## ZEAMMB73_Zm00001d031128 (5-methyltetrahydropteroyltriglutamate--homocysteine methyltransferase 1), Zea mays

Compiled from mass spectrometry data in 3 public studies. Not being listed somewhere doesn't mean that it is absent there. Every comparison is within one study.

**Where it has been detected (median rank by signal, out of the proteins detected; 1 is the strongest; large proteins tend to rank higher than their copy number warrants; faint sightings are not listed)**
- callus [no. 87 of 1400 (1 study)]
- embryo [no. 120 of 1700 (1 study)]
- leaf [no. 300 of 1700 (1 study)]

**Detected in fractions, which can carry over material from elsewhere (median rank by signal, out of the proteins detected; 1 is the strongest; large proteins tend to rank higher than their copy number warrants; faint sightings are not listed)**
- root apoplast, apoplastic fluid [no. 110 of 1200 (1 study)]